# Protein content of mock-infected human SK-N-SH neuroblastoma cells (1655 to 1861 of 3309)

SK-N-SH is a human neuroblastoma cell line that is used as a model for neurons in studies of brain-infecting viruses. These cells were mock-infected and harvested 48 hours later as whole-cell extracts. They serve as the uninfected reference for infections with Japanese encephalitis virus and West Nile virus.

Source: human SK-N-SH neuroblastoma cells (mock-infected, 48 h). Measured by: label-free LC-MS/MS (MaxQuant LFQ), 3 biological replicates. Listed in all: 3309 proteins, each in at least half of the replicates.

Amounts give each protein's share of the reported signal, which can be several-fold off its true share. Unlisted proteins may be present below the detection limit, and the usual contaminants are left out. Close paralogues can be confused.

| rank | gene | name | abundance (ppm) |
| --- | --- | --- | --- |
| 1655 | GORASP2 | Golgi reassembly-stacking protein 2 | 60 |
| 1656 | PRPF3 | U4/U6 small nuclear ribonucleoprotein Prp3 | 60 |
| 1657 | TMEM109 | Voltage-gated monoatomic cation channel TMEM109 | 60 |
| 1658 | UFC1 | Ubiquitin-fold modifier-conjugating enzyme 1 | 60 |
| 1659 | MRPL43 | Large ribosomal subunit protein mL43 | 60 |
| 1660 | LSM7 | U6 snRNA-associated Sm-like protein LSm7 | 60 |
| 1661 | DDX50 | ATP-dependent RNA helicase DDX50 | 60 |
| 1662 | PQBP1 | Polyglutamine-binding protein 1 | 60 |
| 1663 | ATP6V0D1 | V-type proton ATPase subunit d 1 | 60 |
| 1664 | LYPLA1 | Acyl-protein thioesterase 1 | 60 |
| 1665 | CWC15 | Spliceosome-associated protein CWC15 homolog | 60 |
| 1666 | GRN | Progranulin | 60 |
| 1667 | NDUFS8 | NADH dehydrogenase [ubiquinone] iron-sulfur protein 8, mitochondrial | 60 |
| 1668 | LSAMP | Limbic system-associated membrane protein | 60 |
| 1669 | ZC3H4 | Zinc finger CCCH domain-containing protein 4 | 60 |
| 1670 | RAD21 | Double-strand-break repair protein rad21 homolog | 60 |
| 1671 | TIMM8B | Mitochondrial import inner membrane translocase subunit Tim8 B | 60 |
| 1672 | DPP7 | Dipeptidyl peptidase 2 | 60 |
| 1673 | TKFC | Triokinase/FMN cyclase | 60 |
| 1674 | AKR7A2 | Aflatoxin B1 aldehyde reductase member 2 | 59 |
| 1675 | MTA1 | Metastasis-associated protein MTA1 | 59 |
| 1676 | PAF1 | RNA polymerase II-associated factor 1 homolog | 59 |
| 1677 | LSM5 | U6 snRNA-associated Sm-like protein LSm5 | 59 |
| 1678 | GIT1 | ARF GTPase-activating protein GIT1 | 59 |
| 1679 | ACSL3 | Fatty acid CoA ligase Acsl3 | 59 |
| 1680 | NUCB2 | Nucleobindin-2 | 59 |
| 1681 | MRPL28 | Large ribosomal subunit protein bL28m | 59 |
| 1682 | PTPN11 | Tyrosine-protein phosphatase non-receptor type 11 | 59 |
| 1683 | CPT2 | Carnitine O-palmitoyltransferase 2, mitochondrial | 59 |
| 1684 | OVCA2 | Esterase OVCA2 | 59 |
| 1685 | VPS4B | Vacuolar protein sorting-associated protein 4B | 59 |
| 1686 | EXOSC6 | Exosome complex component MTR3 | 59 |
| 1687 | CHMP2A | Charged multivesicular body protein 2a | 58 |
| 1688 | MRPS18B | Small ribosomal subunit protein mS40 | 58 |
| 1689 | RHOG | Rho-related GTP-binding protein RhoG | 58 |
| 1690 | PHPT1 | 14 kDa phosphohistidine phosphatase | 58 |
| 1691 | NUP85 | Nuclear pore complex protein Nup85 | 58 |
| 1692 | H6PD | GDH/6PGL endoplasmic bifunctional protein | 58 |
| 1693 | NXT2 | NTF2-related export protein 2 | 58 |
| 1694 | AQR | RNA helicase aquarius | 58 |
| 1695 | SMC2 | Structural maintenance of chromosomes protein 2 | 58 |
| 1696 | CRK | Adapter molecule crk | 58 |
| 1697 | AP1M1 | AP-1 complex subunit mu-1 | 58 |
| 1698 | CPD | Carboxypeptidase D | 57 |
| 1699 | TES | Testin | 57 |
| 1700 | RBM10 | RNA-binding protein 10 | 57 |
| 1701 | TOMM20 | Mitochondrial import receptor subunit TOM20 homolog | 57 |
| 1702 | GSTM3 | Glutathione S-transferase Mu 3 | 57 |
| 1703 | HSPBP1 | Hsp70-binding protein 1 | 57 |
| 1704 | MTX1 | Metaxin-1 | 57 |
| 1705 | FAM98B | Protein FAM98B | 57 |
| 1706 | SLC25A22 | Mitochondrial glutamate carrier 1 | 57 |
| 1707 | MRPS2 | Small ribosomal subunit protein uS2m | 57 |
| 1708 | ARF5 | ADP-ribosylation factor 5 | 57 |
| 1709 | ABHD11 | sn-1-specific diacylglycerol lipase ABHD11 | 57 |
| 1710 | NDUFA7 | NADH dehydrogenase [ubiquinone] 1 alpha subcomplex subunit 7 | 56 |
| 1711 | PLBD2 | Putative phospholipase B-like 2 | 56 |
| 1712 | TMED9 | Transmembrane emp24 domain-containing protein 9 | 56 |
| 1713 | RAB18 | Ras-related protein Rab-18 | 56 |
| 1714 | STOM | Stomatin | 56 |
| 1715 | IDH3G | Isocitrate dehydrogenase [NAD] subunit gamma, mitochondrial | 56 |
| 1716 | PTGES2 | Prostaglandin E synthase 2 | 56 |
| 1717 | DCX | Neuronal migration protein doublecortin | 56 |
| 1718 | RAB21 | Ras-related protein Rab-21 | 56 |
| 1719 | S100A4 | Protein S100-A4 | 56 |
| 1720 | MYO5A | Unconventional myosin-Va | 56 |
| 1721 | CHMP5 | Charged multivesicular body protein 5 | 56 |
| 1722 | PGM3 | Phosphoacetylglucosamine mutase | 56 |
| 1723 | AP3M1 | AP-3 complex subunit mu-1 | 56 |
| 1724 | LANCL1 | Glutathione S-transferase LANCL1 | 56 |
| 1725 | SYAP1 | Synapse-associated protein 1 | 56 |
| 1726 | EPB41 | Protein 4.1 | 56 |
| 1727 | TBL2 | Transducin beta-like protein 2 | 55 |
| 1728 | TFB2M | Dimethyladenosine transferase 2, mitochondrial | 55 |
| 1729 | DNAJC7 | DnaJ homolog subfamily C member 7 | 55 |
| 1730 | MRPS31 | Small ribosomal subunit protein mS31 | 55 |
| 1731 | PRRX1 | Paired mesoderm homeobox protein 1 | 55 |
| 1732 | FBLL1 | RNA 2'-O-methyltransferase FBLL1 | 55 |
| 1733 | DNAJC13 | DnaJ homolog subfamily C member 13 | 55 |
| 1734 | BROX | BRO1 domain-containing protein BROX | 55 |
| 1735 | MMUT | Methylmalonyl-CoA mutase, mitochondrial | 55 |
| 1736 | RFC5 | Replication factor C subunit 5 | 55 |
| 1737 | BCAT2 | Branched-chain-amino-acid aminotransferase, mitochondrial | 55 |
| 1738 | NDUFA13 | NADH dehydrogenase [ubiquinone] 1 alpha subcomplex subunit 13 | 54 |
| 1739 | WBP2 | WW domain-binding protein 2 | 54 |
| 1740 | PRP4K | Serine/threonine-protein kinase PRP4 homolog | 54 |
| 1741 | ILVBL | 2-hydroxyacyl-CoA lyase 2 | 54 |
| 1742 | SDF2 | Stromal cell-derived factor 2 | 54 |
| 1743 | EXOSC2 | Exosome complex component RRP4 | 53 |
| 1744 | ATP5MF | ATP synthase F(0) complex subunit f, mitochondrial | 53 |
| 1745 | NAGK | N-acetyl-D-glucosamine kinase | 53 |
| 1746 | MIPEP | Mitochondrial intermediate peptidase | 53 |
| 1747 | PDPR | Pyruvate dehydrogenase phosphatase regulatory subunit, mitochondrial | 53 |
| 1748 | WDR75 | WD repeat-containing protein 75 | 53 |
| 1749 | MYCBP | c-Myc-binding protein | 53 |
| 1750 | MRPS9 | Small ribosomal subunit protein uS9m | 53 |
| 1751 | UACA | Uveal autoantigen with coiled-coil domains and ankyrin repeats | 53 |
| 1752 | PFDN4 | Prefoldin subunit 4 | 53 |
| 1753 | CCDC124 | Coiled-coil domain-containing protein 124 | 53 |
| 1754 | RRP1 | Ribosomal RNA processing protein 1 homolog A | 53 |
| 1755 | PPIL1 | Peptidyl-prolyl cis-trans isomerase-like 1 | 53 |
| 1756 | NCKAP1 | Nck-associated protein 1 | 52 |
| 1757 | FMN2 | Formin-2 | 52 |
| 1758 | MRPL22 | Large ribosomal subunit protein uL22m | 52 |
| 1759 | HDAC1 | Histone deacetylase 1 | 52 |
| 1760 | NIT1 | Deaminated glutathione amidase | 52 |
| 1761 | NCEH1 | Neutral cholesterol ester hydrolase 1 | 52 |
| 1762 | SH3GL1 | Endophilin-A2 | 52 |
| 1763 | DR1 | Protein Dr1 | 52 |
| 1764 | TMSB15B/TMSB15A | Thymosin beta-15B | 52 |
| 1765 | AHCYL1/AHCYL2 | S-adenosylhomocysteine hydrolase-like protein 1 | 52 |
| 1766 | NSDHL | Sterol-4-alpha-carboxylate 3-dehydrogenase, decarboxylating | 52 |
| 1767 | NCLN | BOS complex subunit NCLN | 52 |
| 1768 | GDAP1 | Ganglioside-induced differentiation-associated protein 1 | 52 |
| 1769 | GMPR2 | GMP reductase 2 | 52 |
| 1770 | YTHDF2 | YTH domain-containing family protein 2 | 52 |
| 1771 | MPHOSPH10 | U3 small nucleolar ribonucleoprotein protein MPP10 | 52 |
| 1772 | PHF6 | PHD finger protein 6 | 51 |
| 1773 | ARGLU1 | Arginine and glutamate-rich protein 1 | 51 |
| 1774 | RAB8A | Ras-related protein Rab-8A | 51 |
| 1775 | SSR1 | Translocon-associated protein subunit alpha | 51 |
| 1776 | NDUFA2 | NADH dehydrogenase [ubiquinone] 1 alpha subcomplex subunit 2 | 51 |
| 1777 | PPP1R7 | Protein phosphatase 1 regulatory subunit 7 | 51 |
| 1778 | SRSF5 | Serine/arginine-rich splicing factor 5 | 51 |
| 1779 | PPIE | Peptidyl-prolyl cis-trans isomerase E | 51 |
| 1780 | PNPO | Pyridoxine-5'-phosphate oxidase | 51 |
| 1781 | SRC | Proto-oncogene tyrosine-protein kinase Src | 51 |
| 1782 | EPHA2 | Ephrin type-A receptor 2 | 51 |
| 1783 | CORO7 | Coronin-7 | 51 |
| 1784 | NAA50 | N-alpha-acetyltransferase 50 | 51 |
| 1785 | SQSTM1 | Sequestosome-1 | 51 |
| 1786 | MME | Neprilysin | 51 |
| 1787 | MRPS17 | Small ribosomal subunit protein uS17m | 51 |
| 1788 | SMCHD1 | Structural maintenance of chromosomes flexible hinge domain-containing protein 1 | 51 |
| 1789 | BUD31 | Protein BUD31 homolog | 51 |
| 1790 | UFL1 | E3 UFM1-protein ligase 1 | 50 |
| 1791 | HSD17B12 | Very-long-chain 3-oxoacyl-CoA reductase | 50 |
| 1792 | UFD1 | Ubiquitin recognition factor in ER-associated degradation protein 1 | 50 |
| 1793 | RUFY1 | RUN and FYVE domain-containing protein 1 | 50 |
| 1794 | SMARCB1 | SWI/SNF-related matrix-associated actin-dependent regulator of chromatin subfamily B member 1 | 50 |
| 1795 | SPTLC1 | Serine palmitoyltransferase 1 | 50 |
| 1796 | PCK2 | Phosphoenolpyruvate carboxykinase [GTP], mitochondrial | 50 |
| 1797 | LIN7C | Protein lin-7 homolog C | 50 |
| 1798 | BLMH | Bleomycin hydrolase | 50 |
| 1799 | DDX20 | Probable ATP-dependent RNA helicase DDX20 | 50 |
| 1800 | FAM91A1 | Protein FAM91A1 | 50 |
| 1801 | CHAMP1 | Chromosome alignment-maintaining phosphoprotein 1 | 50 |
| 1802 | PTRHD1 | Putative peptidyl-tRNA hydrolase PTRHD1 | 50 |
| 1803 | MRPS18A | Large ribosomal subunit protein mL66 | 50 |
| 1804 | NT5DC2 | 5'-nucleotidase domain-containing protein 2 | 50 |
| 1805 | GCDH | Glutaryl-CoA dehydrogenase, mitochondrial | 50 |
| 1806 | TSNAX | Translin-associated protein X | 50 |
| 1807 | UBXN4 | UBX domain-containing protein 4 | 49 |
| 1808 | NUP43 | Nucleoporin Nup43 | 49 |
| 1809 | NOP10 | H/ACA ribonucleoprotein complex subunit 3 | 49 |
| 1810 | MEPCE | 7SK snRNA methylphosphate capping enzyme | 49 |
| 1811 | UBE2O | (E3-independent) E2 ubiquitin-conjugating enzyme | 49 |
| 1812 | SUPT6H | Transcription elongation factor SPT6 | 49 |
| 1813 | RAD23A | UV excision repair protein RAD23 homolog A | 49 |
| 1814 | MINPP1 | Multiple inositol polyphosphate phosphatase 1 | 49 |
| 1815 | RBM12B | RNA-binding protein 12B | 49 |
| 1816 | UBQLN4 | Ubiquilin-4 | 49 |
| 1817 | NEK7 | Serine/threonine-protein kinase Nek7 | 49 |
| 1818 | MRPS30 | Large ribosomal subunit protein mL65 | 49 |
| 1819 | PRCC | Proline-rich protein PRCC | 49 |
| 1820 | CARS1 | Cysteine--tRNA ligase, cytoplasmic | 49 |
| 1821 | RNF2 | E3 ubiquitin-protein ligase RING2 | 49 |
| 1822 | POLR1C | DNA-directed RNA polymerases I and III subunit RPAC1 | 48 |
| 1823 | GPKOW | G-patch domain and KOW motifs-containing protein | 48 |
| 1824 | MACF1 | Microtubule-actin cross-linking factor 1, isoforms 1/2/3/4/5 | 48 |
| 1825 | SURF6 | Surfeit locus protein 6 | 48 |
| 1826 | TTLL12 | Tubulin--tyrosine ligase-like protein 12 | 48 |
| 1827 | OXSR1 | Serine/threonine-protein kinase OSR1 | 48 |
| 1828 | RRP15 | RRP15-like protein | 48 |
| 1829 | ERGIC1 | Endoplasmic reticulum-Golgi intermediate compartment protein 1 | 48 |
| 1830 | NFS1 | Cysteine desulfurase | 48 |
| 1831 | RBMS1 | RNA-binding motif, single-stranded-interacting protein 1 | 48 |
| 1832 | ABCF2 | ATP-binding cassette sub-family F member 2 | 48 |
| 1833 | BTF3L4 | Transcription factor BTF3 homolog 4 | 47 |
| 1834 | POLR2B | DNA-directed RNA polymerase II subunit RPB2 | 47 |
| 1835 | SACM1L | Phosphatidylinositol-3-phosphatase SAC1 | 47 |
| 1836 | ZNF207 | BUB3-interacting and GLEBS motif-containing protein ZNF207 | 47 |
| 1837 | POLR2A | DNA-directed RNA polymerase II subunit RPB1 | 47 |
| 1838 | TJP2 | Tight junction protein 2 | 47 |
| 1839 | GBE1 | 1,4-alpha-glucan-branching enzyme | 47 |
| 1840 | NUDCD3 | NudC domain-containing protein 3 | 47 |
| 1841 | SELENOF | Selenoprotein F | 47 |
| 1842 | RFC2 | Replication factor C subunit 2 | 47 |
| 1843 | LRRFIP2 | Leucine-rich repeat flightless-interacting protein 2 | 47 |
| 1844 | XRCC1 | DNA repair protein XRCC1 | 47 |
| 1845 | EEF1E1 | Eukaryotic translation elongation factor 1 epsilon-1 | 47 |
| 1846 | MRPL17 | Large ribosomal subunit protein bL17m | 47 |
| 1847 | HM13 | Signal peptide peptidase | 47 |
| 1848 | PFKL | ATP-dependent 6-phosphofructokinase, liver type | 47 |
| 1849 | UBE2K | Ubiquitin-conjugating enzyme E2 K | 47 |
| 1850 | RABEP1 | Rab GTPase-binding effector protein 1 | 47 |
| 1851 | AASDHPPT | L-aminoadipate-semialdehyde dehydrogenase-phosphopantetheinyl transferase | 47 |
| 1852 | VPS26A | Vacuolar protein sorting-associated protein 26A | 47 |
| 1853 | QPRT | Nicotinate-nucleotide pyrophosphorylase [carboxylating] | 46 |
| 1854 | RTN3 | Reticulon-3 | 46 |
| 1855 | PARVA | Alpha-parvin | 46 |
| 1856 | CNTN1 | Contactin-1 | 46 |
| 1857 | DYNLL2 | Dynein light chain 2, cytoplasmic | 46 |
| 1858 | EPN1 | Epsin-1 | 46 |
| 1859 | WDR36 | WD repeat-containing protein 36 | 46 |
| 1860 | MAGEA10 | Melanoma-associated antigen 10 | 46 |
| 1861 | TMEM30A | Cell cycle control protein 50A | 46 |